# Proteome of marine Synechococcus sp. WH8102 cultures exposed to cyanophage (1 to 434 of 1303)

Synechococcus sp. WH8102, a marine picocyanobacterium, was cultured with a lytic cyanophage. The study asks whether cyanobacteria that resist a phage block it outside the cell, preventing entry, or stop it after entry at some stage of the infection cycle. Whole cells were lysed and their proteins measured by label-free mass spectrometry against databases of cyanobacterial and viral proteins.

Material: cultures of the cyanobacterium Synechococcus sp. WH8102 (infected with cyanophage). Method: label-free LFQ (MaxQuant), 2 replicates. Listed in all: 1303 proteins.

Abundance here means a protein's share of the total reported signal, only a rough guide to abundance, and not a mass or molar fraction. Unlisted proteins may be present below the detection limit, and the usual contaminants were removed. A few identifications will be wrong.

| rank | gene or accession | protein | share (ppm) |
| --- | --- | --- | --- |
| 1 | gi|499439816 | hypothetical protein | 41000 |
| 2 | gi|499441410 | bleomycin hydrolase | 40000 |
| 3 | gi|499441411 | bleomycin hydrolase | 29000 |
| 4 | gi|499441394 | phycobilisome linker polypeptide | 23000 |
| 5 | gi|499441617 | porin | 21000 |
| 6 | gi|499440614 | peroxiredoxin | 20000 |
| 7 | gi|755154671 | urea ABC transporter substrate-binding protein | 18000 |
| 8 | gi|81573732 | 50S ribosomal protein L7/L12 | 18000 |
| 9 | gi|499441416 | R-phycocyanin subunit beta | 18000 |
| 10 | gi|499441758 | rubrerythrin | 17000 |
| 11 | gi|499441417 | phycocyanin subunit alpha | 17000 |
| 12 | gi|499439893 | allophycocyanin subunit alpha | 17000 |
| 13 | gi|81573880 | Elongation factor Tu | 17000 |
| 14 | gi|499441529 | Elongation factor G | 16000 |
| 15 | gi|499440474 | type I glutamate--ammonia ligase | 15000 |
| 16 | gi|499441193 | iron ABC transporter substrate-binding protein | 12000 |
| 17 | gi|499441383 | hypothetical protein | 12000 |
| 18 | gi|499439894 | anchor polypeptide LCM | 11000 |
| 19 | gi|499441114 | carboxysome shell protein | 11000 |
| 20 | gi|499441897 | Chaperone protein dnaK2 | 9500 |
| 21 | gi|499440018 | DNA-directed RNA polymerase subunit beta | 9300 |
| 22 | gi|499441404 | phycoerythrin class 2 subunit gamma, linker polypeptide | 9200 |
| 23 | gi|492912939 | ferredoxin | 8700 |
| 24 | gi|497476307 | allophycocyanin subunit beta | 8600 |
| 25 | gi|499441718 | Phosphoglycerate kinase | 8600 |
| 26 | gi|499440192 | fructose-bisphosphate aldolase class II | 8000 |
| 27 | gi|499439444 | type I glyceraldehyde-3-phosphate dehydrogenase | 7900 |
| 28 | gi|499441438 | photosystem I reaction center subunit II (PsaD) | 6900 |
| 29 | gi|499439554 | transketolase | 6800 |
| 30 | gi|499441616 | porin | 6600 |
| 31 | gi|499441393 | photosystem I reaction center subunit XII | 6200 |
| 32 | gi|499439568 | glycogen/starch/alpha-glucan phosphorylase | 5900 |
| 33 | gi|33632373 | phycobilisome rod-core linker polypeptide cpcG (L-RC 28.5) | 5800 |
| 34 | gi|499441230 | photosystem I reaction center subunit III (PsaF) | 5700 |
| 35 | gi|499439713 | photosystem II manganese-stabilizing polypeptide | 5600 |
| 36 | gi|499440016 | DNA-directed RNA polymerase subunit beta | 5500 |
| 37 | gi|499439990 | HU family DNA-binding protein | 5200 |
| 38 | gi|499440520 | phosphogluconate dehydrogenase (NADP(+)-dependent, decarboxylating) | 5100 |
| 39 | gi|493905676 | thioredoxin | 4900 |
| 40 | gi|61215690 | 30S ribosomal protein S3 | 4600 |
| 41 | gi|499440252 | O-acetylhomoserine aminocarboxypropyltransferase/cysteine synthase | 4300 |
| 42 | gi|499440339 | ATP-dependent Clp protease ATP-binding subunit | 4300 |
| 43 | gi|499441026 | superoxide dismutase, Ni | 4100 |
| 44 | gi|499441376 | photosystem II chlorophyll-binding protein CP47 | 4100 |
| 45 | gi|499441870 | zinc transporter substrate-binding protein | 4100 |
| 46 | gi|499441379 | 30S ribosomal protein S1 | 4000 |
| 47 | gi|499441395 | hypothetical protein | 4000 |
| 48 | gi|499441578 | TolC family protein | 3700 |
| 49 | gi|499439898 | F0F1 ATP synthase subunit B | 3700 |
| 50 | gi|499441320 | hypothetical protein | 3700 |
| 51 | gi|499440641 | hypothetical protein | 3700 |
| 52 | gi|499441510 | photosystem I reaction center protein subunit XI | 3600 |
| 53 | gi|499440186 | phosphoribulokinase | 3600 |
| 54 | gi|499439431 | RNA-binding protein | 3500 |
| 55 | gi|499439479 | Trigger factor | 3400 |
| 56 | gi|499440079 | photosystem II 44 kDa subunit reaction center protein | 3400 |
| 57 | gi|499440152 | ferredoxin--NADP(+) reductase | 3300 |
| 58 | gi|73919110 | 30S ribosomal protein S5 | 3200 |
| 59 | gi|499440475 | allophycocyanin subunit beta-18 | 3100 |
| 60 | gi|61215240 | 50S ribosomal protein L10 | 3000 |
| 61 | gi|50401251 | 50S ribosomal protein L5 | 3000 |
| 62 | gi|81712232 | 50S ribosomal protein L13 | 2900 |
| 63 | gi|61215689 | 50S ribosomal protein L1 | 2900 |
| 64 | gi|499440918 | hypothetical protein | 2900 |
| 65 | gi|499441164 | (2Fe-2S)-binding protein | 2900 |
| 66 | gi|499440076 | cysteine synthase A | 2800 |
| 67 | gi|499440073 | lipase chaperone | 2800 |
| 68 | gi|81573913 | 30S ribosomal protein S17 | 2700 |
| 69 | gi|499441462 | 50S ribosomal protein L4 | 2600 |
| 70 | gi|499439533 | Adenosylhomocysteinase | 2600 |
| 71 | gi|499441464 | 50S ribosomal protein L2 | 2500 |
| 72 | gi|499441149 | Ribosome-recycling factor | 2500 |
| 73 | gi|50400414 | Cytochrome b6 | 2400 |
| 74 | gi|61215691 | 30S ribosomal protein S2 | 2300 |
| 75 | gi|499441531 | 30S ribosomal protein S10 | 2300 |
| 76 | gi|755154465 | RNA-binding protein | 2300 |
| 77 | gi|62287309 | 30S ribosomal protein S7 | 2300 |
| 78 | gi|499441092 | 30S ribosomal protein S4 | 2300 |
| 79 | gi|499440897 | plastocyanin | 2300 |
| 80 | gi|499441044 | cell division protein FtsZ | 2300 |
| 81 | gi|499440003 | transcription termination/antitermination protein NusA | 2300 |
| 82 | gi|499440126 | GuaB3 family IMP dehydrogenase-related protein | 2300 |
| 83 | gi|81712236 | 50S ribosomal protein L6 | 2300 |
| 84 | gi|499439715 | ATP-dependent metallopeptidase FtsH/Yme1/Tma family protein | 2300 |
| 85 | gi|499439578 | NADP-dependent isocitrate dehydrogenase | 2200 |
| 86 | gi|499441030 | dihydrolipoyl dehydrogenase | 2200 |
| 87 | gi|499440074 | 2-oxo acid dehydrogenase subunit E2 | 2200 |
| 88 | gi|33632660 | conserved hypothetical protein | 2200 |
| 89 | gi|499441635 | DNA-binding response regulator | 2100 |
| 90 | gi|50403632 | 30S ribosomal protein S16 | 2100 |
| 91 | gi|499441220 | 50S ribosomal protein L19 | 2100 |
| 92 | gi|499439960 | hypothetical protein | 2100 |
| 93 | gi|499439536 | rod shape-determining protein | 2100 |
| 94 | gi|499439671 | Serine hydroxymethyltransferase | 2100 |
| 95 | gi|755154238 | DUF4912 domain-containing protein | 2100 |
| 96 | gi|499439637 | enoyl-[acyl-carrier-protein] reductase FabI | 2000 |
| 97 | gi|499439872 | nitrogen regulatory protein P-II | 2000 |
| 98 | gi|73621717 | 50S ribosomal protein L18 | 2000 |
| 99 | gi|499440519 | glucose-1-phosphate adenylyltransferase | 2000 |
| 100 | gi|499440987 | ATP-dependent metallopeptidase FtsH/Yme1/Tma family protein | 2000 |
| 101 | gi|499441181 | Porphobilinogen deaminase | 2000 |
| 102 | gi|499441461 | 50S ribosomal protein L3 | 2000 |
| 103 | gi|499441449 | hypothetical protein | 1900 |
| 104 | gi|499439482 | ribonuclease J | 1900 |
| 105 | gi|50403582 | 50S ribosomal protein L11 | 1900 |
| 106 | gi|33638816 | possible N-terminal part of IF-2 | 1900 |
| 107 | gi|499440510 | translational GTPase TypA | 1900 |
| 108 | gi|499440228 | hypothetical protein | 1800 |
| 109 | gi|499441876 | taurine ABC transporter substrate-binding protein | 1800 |
| 110 | gi|81573912 | 30S ribosomal protein S13 | 1800 |
| 111 | gi|499440558 | hypothetical protein | 1800 |
| 112 | gi|755153903 | PspA/IM30 family protein | 1800 |
| 113 | gi|499441136 | 30S ribosomal protein S1 | 1800 |
| 114 | gi|81573710 | 50S ribosomal protein L9 | 1700 |
| 115 | gi|499440678 | molecular chaperone HtpG | 1700 |
| 116 | gi|499441524 | glutamate synthase large subunit | 1600 |
| 117 | gi|499441472 | 50S ribosomal protein L24 | 1600 |
| 118 | gi|499441894 | photosystem II protein PsbQ | 1600 |
| 119 | gi|499440119 | magnesium chelatase ATPase subunit I | 1600 |
| 120 | gi|499439466 | NAD-dependent dehydratase | 1600 |
| 121 | gi|33632779 |  | 1600 |
| 122 | gi|81712334 | Protein translocase subunit SecA | 1600 |
| 123 | gi|499441155 | Transaldolase | 1600 |
| 124 | gi|39931218 | Translation initiation factor IF-2 | 1500 |
| 125 | gi|499440700 | ATP-dependent zinc metalloprotease FtsH | 1500 |
| 126 | gi|755154089 | hypothetical protein | 1500 |
| 127 | gi|52783389 | 30S ribosomal protein S12 | 1500 |
| 128 | gi|81574080 | Cytochrome f | 1500 |
| 129 | gi|33632656 | SwmB-cell surface protein required for swimming motility | 1500 |
| 130 | gi|499440151 | glucose-6-phosphate dehydrogenase | 1500 |
| 131 | gi|499439939 | phosphoglycerate dehydrogenase | 1500 |
| 132 | gi|499440090 | thioredoxin-disulfide reductase | 1400 |
| 133 | gi|499440789 | hypothetical protein | 1400 |
| 134 | gi|755153448 | acetate--CoA ligase | 1400 |
| 135 | gi|47605425 | Phosphoenolpyruvate carboxylase | 1400 |
| 136 | gi|54036129 | Circadian clock protein kinase KaiC | 1400 |
| 137 | gi|499440492 | Elongation factor Ts | 1400 |
| 138 | gi|499441866 | ferredoxin--nitrite reductase | 1400 |
| 139 | gi|755153623 | Glucose-6-phosphate isomerase | 1300 |
| 140 | gi|81712233 | 50S ribosomal protein L17 | 1300 |
| 141 | gi|499441365 | septum site-determining protein MinD | 1300 |
| 142 | gi|81835060 | 50S ribosomal protein L23 | 1300 |
| 143 | gi|51316764 | 50S ribosomal protein L22 | 1300 |
| 144 | gi|499440309 | hypothetical protein | 1300 |
| 145 | gi|499441745 | Aspartyl/glutamyl-tRNA(Asn/Gln) amidotransferase subunit B | 1300 |
| 146 | gi|499441373 | universal stress protein | 1300 |
| 147 | gi|755154506 | DUF3303 domain-containing protein | 1200 |
| 148 | gi|499441179 | RNA polymerase sigma factor RpoD | 1200 |
| 149 | gi|499439446 | peptidyl-prolyl cis-trans isomerase | 1200 |
| 150 | gi|755153517 | ribulose-phosphate 3-epimerase | 1200 |
| 151 | gi|499441747 | Nucleoside diphosphate kinase | 1200 |
| 152 | gi|59798843 | 30S ribosomal protein S18 | 1200 |
| 153 | gi|499441545 | alpha-D-glucose phosphate-specific phosphoglucomutase | 1200 |
| 154 | gi|499441117 | BMC domain-containing protein | 1200 |
| 155 | gi|755152817 | alanine--glyoxylate aminotransferase family protein | 1200 |
| 156 | gi|499441168 | photosystem II protein Psb27 | 1200 |
| 157 | gi|499440419 | phosphate ABC transporter substrate-binding protein PstS | 1200 |
| 158 | gi|81712235 | 50S ribosomal protein L15 | 1200 |
| 159 | gi|499439917 | 30S ribosomal protein Ycf65 | 1100 |
| 160 | gi|61216277 | 30S ribosomal protein S6 | 1100 |
| 161 | gi|81712237 | 50S ribosomal protein L14 | 1100 |
| 162 | gi|499440337 | diaminopimelate decarboxylase | 1100 |
| 163 | gi|499441074 | DUF2862 domain-containing protein | 1100 |
| 164 | gi|499440215 | Adenine phosphoribosyltransferase | 1100 |
| 165 | gi|499440895 | Uroporphyrinogen decarboxylase | 1100 |
| 166 | gi|755153409 | hypothetical protein | 1100 |
| 167 | gi|33638910 | putative nicotinamide nucleotide transhydrogenase, subunit alpha 1 (A1) | 1100 |
| 168 | gi|499439714 | sulfate adenylyltransferase | 1100 |
| 169 | gi|499441272 | thioredoxin | 1100 |
| 170 | gi|73917138 | 50S ribosomal protein L29 | 1100 |
| 171 | gi|499439605 | type I secretion system permease/ATPase | 1000 |
| 172 | gi|499440578 | transcription-repair coupling factor | 1000 |
| 173 | gi|499440883 | M3 family peptidase | 1000 |
| 174 | gi|755154254 | CBS domain-containing protein | 1000 |
| 175 | gi|59798371 | Homoserine kinase | 1000 |
| 176 | gi|51315773 | Elongation factor P | 1000 |
| 177 | gi|499441815 | Aspartate--tRNA(Asp/Asn) ligase | 1000 |
| 178 | gi|499439829 | hypothetical protein | 1000 |
| 179 | gi|54036402 | 30S ribosomal protein S19 | 1000 |
| 180 | gi|499441184 | inorganic pyrophosphatase | 1000 |
| 181 | gi|499440627 | Phenylalanine--tRNA ligase beta subunit | 1000 |
| 182 | gi|499441537 | ribonuclease E/G | 990 |
| 183 | gi|499440681 | glucosylglycerol-phosphate synthase | 990 |
| 184 | gi|33639657 | threonine synthase | 980 |
| 185 | gi|499441424 | hypothetical protein | 980 |
| 186 | gi|499440629 | allophycocyanin subunit alpha | 970 |
| 187 | gi|59798841 | 30S ribosomal protein S11 | 960 |
| 188 | gi|499441170 | adenosine kinase | 960 |
| 189 | gi|67461178 | 30S ribosomal protein S8 | 950 |
| 190 | gi|499440253 | hypothetical protein | 950 |
| 191 | gi|499441020 | pyruvate dehydrogenase (acetyl-transferring) E1 component subunit alpha | 930 |
| 192 | gi|499441122 | protochlorophyllide oxidoreductase | 930 |
| 193 | gi|499439830 | hypothetical protein | 920 |
| 194 | gi|499441871 | GTP-binding protein | 890 |
| 195 | gi|499440220 | 4-hydroxy-tetrahydrodipicolinate reductase | 890 |
| 196 | gi|499440321 | cold-shock protein | 880 |
| 197 | gi|499441327 | porphobilinogen synthase | 870 |
| 198 | gi|62900259 | Chaperone protein DnaJ | 860 |
| 199 | gi|54035802 | Chaperone protein ClpB 2 | 860 |
| 200 | gi|499441048 | ATP-dependent Clp protease proteolytic subunit | 860 |
| 201 | gi|499439913 | Xaa-Pro aminopeptidase | 860 |
| 202 | gi|499440087 | 3-beta hydroxysteroid dehydrogenase | 860 |
| 203 | gi|499441215 | hypothetical protein | 850 |
| 204 | gi|755154113 | hypothetical protein | 850 |
| 205 | gi|499441278 | signal peptide peptidase SppA | 830 |
| 206 | gi|499440619 | hypothetical protein | 830 |
| 207 | gi|499440597 | TldD/PmbA family protein | 820 |
| 208 | gi|499441672 | adenylyl-sulfate kinase | 820 |
| 209 | gi|499441902 | Argininosuccinate synthase | 810 |
| 210 | gi|499440496 | NADPH-dependent assimilatory sulfite reductase hemoprotein subunit | 810 |
| 211 | gi|81712286 | 30S ribosomal protein S15 | 810 |
| 212 | gi|499440238 | sirohydrochlorin chelatase | 800 |
| 213 | gi|499441195 | DUF839 domain-containing protein | 800 |
| 214 | gi|499440230 | DUF3386 domain-containing protein | 790 |
| 215 | gi|499440862 | nuclear transport factor 2 family protein | 780 |
| 216 | gi|499439583 | heme oxygenase (biliverdin-producing) | 780 |
| 217 | gi|499440305 | DNA-binding response regulator | 780 |
| 218 | gi|494159120 | photosystem I reaction center subunit XII | 770 |
| 219 | gi|499440638 | methionine synthase | 770 |
| 220 | gi|755154550 | UDP-N-acetylglucosamine 2-epimerase (non-hydrolyzing) | 770 |
| 221 | gi|81573914 | 50S ribosomal protein L16 | 760 |
| 222 | gi|33639594 | nitrate transporter, MFS family | 760 |
| 223 | gi|499440431 | DUF1816 domain-containing protein | 750 |
| 224 | gi|499440572 | pyridoxal phosphate-dependent aminotransferase | 750 |
| 225 | gi|499440107 | redox-regulated ATPase YchF | 750 |
| 226 | gi|499439743 | hypothetical protein | 740 |
| 227 | gi|499440548 | ribonucleoside-triphosphate reductase, adenosylcobalamin-dependent | 740 |
| 228 | gi|493905430 | hypothetical protein | 740 |
| 229 | gi|499440698 | pyruvate kinase | 730 |
| 230 | gi|67461498 | 50S ribosomal protein L28 | 730 |
| 231 | gi|33639198 | hypothetical | 730 |
| 232 | gi|499439832 | GDP-mannose 4,6-dehydratase | 720 |
| 233 | gi|499440874 | hypothetical protein | 720 |
| 234 | gi|499441019 | DUF4101 domain-containing protein | 720 |
| 235 | gi|499441543 | hypothetical protein | 710 |
| 236 | gi|499441733 | transcription termination/antitermination protein NusG | 700 |
| 237 | gi|499440185 | 3-isopropylmalate dehydrogenase | 700 |
| 238 | gi|499439535 | single-stranded DNA-binding protein | 700 |
| 239 | gi|499440886 | Gamma-glutamyl phosphate reductase | 700 |
| 240 | gi|499440690 | Photosystem I reaction center subunit PsaK | 700 |
| 241 | gi|499440178 | hypothetical protein | 690 |
| 242 | gi|499440024 | HEAT repeat domain-containing protein | 690 |
| 243 | gi|499440156 | hypothetical protein | 690 |
| 244 | gi|492911403 | translation initiation factor IF-1 | 680 |
| 245 | gi|499439592 | 2-dehydro-3-deoxyphosphooctonate aldolase | 680 |
| 246 | gi|499440896 | NAD(P)-dependent oxidoreductase | 680 |
| 247 | gi|499439428 | signal recognition particle-docking protein FtsY | 660 |
| 248 | gi|499441911 | excinuclease ABC subunit UvrA | 660 |
| 249 | gi|499439448 | acetyl-CoA carboxylase biotin carboxyl carrier protein | 660 |
| 250 | gi|81712280 | 50S ribosomal protein L33 | 650 |
| 251 | gi|499440432 | Glutamyl-tRNA(Gln) amidotransferase subunit A | 650 |
| 252 | gi|499441113 | carboxysome shell carbonic anhydrase | 650 |
| 253 | gi|499441597 | glutathione S-transferase | 650 |
| 254 | gi|81712310 | 50S ribosomal protein L21 | 650 |
| 255 | gi|499439606 | hemolysin D | 640 |
| 256 | gi|499441266 | type I DNA topoisomerase | 640 |
| 257 | gi|499440600 | DUF2996 domain-containing protein | 640 |
| 258 | gi|492913134 | hypothetical protein | 630 |
| 259 | gi|499439469 | hypothetical protein | 630 |
| 260 | gi|499441699 | glutaredoxin 3 | 620 |
| 261 | gi|499441487 | 30S ribosomal protein S9 | 620 |
| 262 | gi|499440521 | 6-phosphogluconolactonase | 610 |
| 263 | gi|499441628 | heavy metal translocating P-type ATPase | 610 |
| 264 | gi|499440971 | hypothetical protein | 600 |
| 265 | gi|499439555 | beta-ketoacyl-[acyl-carrier-protein] synthase II | 600 |
| 266 | gi|499441018 | signal recognition particle protein | 590 |
| 267 | gi|499440456 | pyruvate dehydrogenase subunit beta | 580 |
| 268 | gi|499440359 | leukotoxin secretion protein | 580 |
| 269 | gi|499441173 | single-stranded DNA-binding protein | 570 |
| 270 | gi|499440945 | RidA family protein | 570 |
| 271 | gi|499439814 | sugar ABC transporter substrate-binding protein | 570 |
| 272 | gi|499439844 | N-acetyl sugar amidotransferase | 570 |
| 273 | gi|499440950 | prohibitin family protein | 560 |
| 274 | gi|499441280 | DUF2808 domain-containing protein | 560 |
| 275 | gi|499441644 | RNA-binding protein | 560 |
| 276 | gi|81574513 | Protein Thf1 | 560 |
| 277 | gi|499440070 | ribosome-associated translation inhibitor RaiA | 550 |
| 278 | gi|499441625 | DNA-binding response regulator | 550 |
| 279 | gi|499440346 | AarF/ABC1/UbiB kinase family protein | 550 |
| 280 | gi|1105112736 | hypothetical protein | 550 |
| 281 | gi|499439928 | ferredoxin:thioredoxin reductase | 540 |
| 282 | gi|499441678 | DNA-binding response regulator | 540 |
| 283 | gi|499441246 | 3-oxoacyl-[acyl-carrier-protein] reductase | 540 |
| 284 | gi|499440524 | Dihydroxy-acid dehydratase | 540 |
| 285 | gi|499440662 | N-acetyl-gamma-glutamyl-phosphate reductase | 540 |
| 286 | gi|33639593 | nitrate transporter, MFS family | 540 |
| 287 | gi|755152941 | Fe-S cluster assembly ATPase SufC | 530 |
| 288 | gi|499439908 | alanine dehydrogenase | 530 |
| 289 | gi|499440598 | TldD/PmbA family protein | 530 |
| 290 | gi|499439645 | hypothetical protein | 530 |
| 291 | gi|499439430 | Argininosuccinate lyase | 520 |
| 292 | gi|33639042 | probable glutathione reductase (NADPH) | 520 |
| 293 | gi|499440130 | DUF1957 domain-containing protein | 520 |
| 294 | gi|499439513 | glutathione peroxidase | 510 |
| 295 | gi|499439813 | GNAT family N-acetyltransferase | 510 |
| 296 | gi|755154346 | 3-beta hydroxysteroid dehydrogenase | 510 |
| 297 | gi|499440231 | carbamoyl-phosphate synthase large subunit | 510 |
| 298 | gi|499440743 | ferredoxin | 510 |
| 299 | gi|499439754 | hypothetical protein | 510 |
| 300 | gi|73621826 | 50S ribosomal protein L31 | 510 |
| 301 | gi|499439815 | adenylosuccinate lyase | 500 |
| 302 | gi|499441159 | histidine phosphatase family protein | 500 |
| 303 | gi|499441664 | citrate synthase | 500 |
| 304 | gi|499441218 | type I methionyl aminopeptidase | 500 |
| 305 | gi|755154433 | RNB domain-containing ribonuclease | 500 |
| 306 | gi|755154177 | aspartate-semialdehyde dehydrogenase | 500 |
| 307 | gi|33639379 | 3-oxoacyl-[acyl-carrier-protein] synthase III | 490 |
| 308 | gi|499440664 | peptidylprolyl isomerase | 490 |
| 309 | gi|499440236 | GMC family oxidoreductase | 490 |
| 310 | gi|499440637 | DUF4090 domain-containing protein | 490 |
| 311 | gi|33639615 | hypothetical | 490 |
| 312 | gi|499440937 | PDZ domain-containing protein | 480 |
| 313 | gi|499441889 | bifunctional aconitate hydratase 2/2-methylisocitrate dehydratase | 480 |
| 314 | gi|499440097 | NAD(P)(+) transhydrogenase (Re/Si-specific) subunit beta | 470 |
| 315 | gi|499441110 | BMC domain-containing protein | 470 |
| 316 | gi|499441520 | porin | 470 |
| 317 | gi|499440128 | DNA gyrase subunit A | 470 |
| 318 | gi|755154639 | Arginine--tRNA ligase | 470 |
| 319 | gi|499439647 | phosphomannomutase | 470 |
| 320 | gi|755154055 | mannose-1-phosphate guanyltransferase | 460 |
| 321 | gi|755154402 | Anthranilate phosphoribosyltransferase | 460 |
| 322 | gi|499440114 | homoserine dehydrogenase | 450 |
| 323 | gi|499439611 | nucleotide sugar dehydrogenase | 450 |
| 324 | gi|499440498 | geranylgeranyl reductase | 450 |
| 325 | gi|499440083 | acetolactate synthase small subunit | 450 |
| 326 | gi|499440224 | Triosephosphate isomerase | 450 |
| 327 | gi|499439935 | EVE domain-containing protein | 450 |
| 328 | gi|499441439 | anthranilate synthase component I | 440 |
| 329 | gi|73918997 | 4-hydroxy-tetrahydrodipicolinate synthase | 440 |
| 330 | gi|499439685 | global nitrogen regulator NtcA | 440 |
| 331 | gi|499441553 | thioredoxin-dependent thiol peroxidase | 440 |
| 332 | gi|33632144 | SwmA-cell surface protein required for swimming motility | 440 |
| 333 | gi|33632730 | conserved hypothetical protein | 440 |
| 334 | gi|499441292 | 3(2),5-bisphosphate nucleotidase CysQ | 440 |
| 335 | gi|499441032 | hypothetical protein | 430 |
| 336 | gi|499439557 | glutamine--fructose-6-phosphate transaminase (isomerizing) | 430 |
| 337 | gi|61216012 | 30S ribosomal protein S21 | 430 |
| 338 | gi|755154574 | prohibitin family protein | 430 |
| 339 | gi|499441508 | glycosyltransferase | 420 |
| 340 | gi|499439739 | ABC transporter ATP-binding protein | 420 |
| 341 | gi|499439959 | Phosphoribosylaminoimidazole-succinocarboxamide synthase | 420 |
| 342 | gi|499441211 | phosphate ABC transporter substrate-binding protein PstS | 420 |
| 343 | gi|755153666 | hypothetical protein | 420 |
| 344 | gi|499439509 | DNA topoisomerase (ATP-hydrolyzing) subunit B | 420 |
| 345 | gi|499439665 | ammonium transporter | 420 |
| 346 | gi|499441763 | Glycine dehydrogenase (decarboxylating) | 410 |
| 347 | gi|755153037 | hypothetical protein | 410 |
| 348 | gi|755152870 | galactose mutarotase | 410 |
| 349 | gi|499439418 | DNA polymerase III subunit beta | 410 |
| 350 | gi|499441827 | urea ABC transporter ATP-binding subunit UrtE | 410 |
| 351 | gi|499440639 | branched-chain amino acid transaminase | 410 |
| 352 | gi|755153746 | Chaperone protein ClpB 1 | 400 |
| 353 | gi|81574917 | UDP-3-O-acylglucosamine N-acyltransferase | 400 |
| 354 | gi|499440312 | DUF2488 domain-containing protein | 400 |
| 355 | gi|499441669 | Tryptophan synthase beta chain | 400 |
| 356 | gi|755154677 | aspartate carbamoyltransferase | 400 |
| 357 | gi|499439750 | photosystem reaction center subunit H | 400 |
| 358 | gi|755153524 | pentapeptide repeat-containing protein | 400 |
| 359 | gi|499440944 | ABC transporter ATP-binding protein | 400 |
| 360 | gi|499440150 | glucose-6-phosphate dehydrogenase | 400 |
| 361 | gi|499441401 | HEAT repeat domain-containing protein | 390 |
| 362 | gi|499441423 | Phosphoribosylformylglycinamidine cyclo-ligase | 390 |
| 363 | gi|499439736 | DUF3747 domain-containing protein | 390 |
| 364 | gi|499440647 | flavin reductase | 390 |
| 365 | gi|499440457 | protein translocase subunit SecD | 390 |
| 366 | gi|499441000 | Phenylalanine--tRNA ligase alpha subunit | 390 |
| 367 | gi|499441191 | GTP-binding protein | 380 |
| 368 | gi|755153957 | hypothetical protein | 380 |
| 369 | gi|499439951 | 50S ribosomal protein L27 | 380 |
| 370 | gi|499441646 | 15-cis-phytoene desaturase | 380 |
| 371 | gi|499441344 | DUF4278 domain-containing protein | 380 |
| 372 | gi|755153300 | ABC transporter ATP-binding protein | 380 |
| 373 | gi|51316765 | 50S ribosomal protein L32 | 370 |
| 374 | gi|499441607 | hypothetical protein | 370 |
| 375 | gi|499441221 | Glutamate--tRNA ligase | 370 |
| 376 | gi|499439769 | metallothionein | 370 |
| 377 | gi|499440767 | carotenoid-binding protein | 370 |
| 378 | gi|755154018 | efflux RND transporter periplasmic adaptor subunit | 370 |
| 379 | gi|499441639 | 1-acyl-sn-glycerol-3-phosphate acyltransferase | 360 |
| 380 | gi|499441240 | Ppx/GppA family phosphatase | 360 |
| 381 | gi|499441789 | KR domain-containing protein | 360 |
| 382 | gi|499441874 | ABC transporter ATP-binding protein | 360 |
| 383 | gi|499440576 | PDZ domain-containing protein | 360 |
| 384 | gi|499439728 | ferredoxin:thioredoxin reductase | 360 |
| 385 | gi|755154226 | DUF3181 domain-containing protein | 360 |
| 386 | gi|499440693 | threonine ammonia-lyase, biosynthetic | 360 |
| 387 | gi|499440654 | diaminopimelate epimerase | 360 |
| 388 | gi|499440815 | aliphatic sulfonate ABC transporter substrate-binding protein | 350 |
| 389 | gi|499439471 | 50S ribosomal protein L20 | 350 |
| 390 | gi|56749129 | Ornithine carbamoyltransferase | 350 |
| 391 | gi|499439800 | TIGR03894 family protein | 350 |
| 392 | gi|755154349 | phosphoribosylformylglycinamidine synthase subunit PurS | 350 |
| 393 | gi|499441214 | hypothetical protein | 350 |
| 394 | gi|499439470 | tetratricopeptide repeat protein | 350 |
| 395 | gi|499439731 | Fe-S cluster assembly protein SufD | 350 |
| 396 | gi|499440401 | Glycogen synthase | 340 |
| 397 | gi|499440623 | methionine--tRNA ligase | 340 |
| 398 | gi|499441509 | hypothetical protein | 340 |
| 399 | gi|499441777 | hypothetical protein | 330 |
| 400 | gi|499439820 | efflux transporter | 330 |
| 401 | gi|499439833 | GDP-L-fucose synthase | 330 |
| 402 | gi|499440043 | sugar ABC transporter | 330 |
| 403 | gi|499441392 | pentapeptide repeat-containing protein | 330 |
| 404 | gi|81573750 | Peptide chain release factor 2 | 330 |
| 405 | gi|499440826 | MSMEG_0572 family nitrogen starvation response protein | 330 |
| 406 | gi|499439505 | GntR family transcriptional regulator | 330 |
| 407 | gi|499440157 | aminopeptidase N | 320 |
| 408 | gi|499441006 | DUF1517 domain-containing protein | 320 |
| 409 | gi|499440451 | pentapeptide repeat-containing protein | 320 |
| 410 | gi|499441244 | hypothetical protein | 320 |
| 411 | gi|499441914 | alpha/beta hydrolase | 310 |
| 412 | gi|499441757 | flavin oxidoreductase | 310 |
| 413 | gi|499440313 | hypothetical protein | 310 |
| 414 | gi|499440497 | glycine--tRNA ligase subunit beta | 310 |
| 415 | gi|499439746 | acetyl-CoA carboxylase biotin carboxylase subunit | 310 |
| 416 | gi|499440324 | RNA-binding protein | 310 |
| 417 | gi|499441176 | Acetylglutamate kinase | 310 |
| 418 | gi|499439603 | UDP-glucose 4-epimerase GalE | 310 |
| 419 | gi|59798844 | 30S ribosomal protein S20 | 310 |
| 420 | gi|499440360 | multidrug ABC transporter | 300 |
| 421 | gi|499439849 | class I SAM-dependent methyltransferase | 300 |
| 422 | gi|499441082 | Elongation factor 4 | 300 |
| 423 | gi|499441569 | hypothetical protein | 300 |
| 424 | gi|499441430 | ribonuclease D | 290 |
| 425 | gi|499439812 | acyl carrier protein | 290 |
| 426 | gi|499440472 | hypothetical protein | 290 |
| 427 | gi|499440177 | hypothetical protein | 290 |
| 428 | gi|499439427 | transcription antitermination factor NusB | 290 |
| 429 | gi|499440082 | peptidyl-prolyl cis-trans isomerase | 290 |
| 430 | gi|499441888 | 3-deoxy-7-phosphoheptulonate synthase | 290 |
| 431 | gi|499441605 | 9,9-di-cis-zeta-carotene desaturase | 290 |
| 432 | gi|499441146 | cob(I)yrinic acid a,c-diamide adenosyltransferase | 290 |
| 433 | gi|499440412 | solanesyl diphosphate synthase | 290 |
| 434 | gi|499439541 | Lysine--tRNA ligase | 280 |

Host proteins dominate the top of the list, led by a hypothetical protein and bleomycin hydrolase, followed by phycobiliproteins, translation factors and nutrient-uptake binding proteins, with photosystem subunits further down. Phage-encoded proteins make up at most a negligible part of the identifications. The 'capsid protein' entry is a host-encoded protein, not a phage one.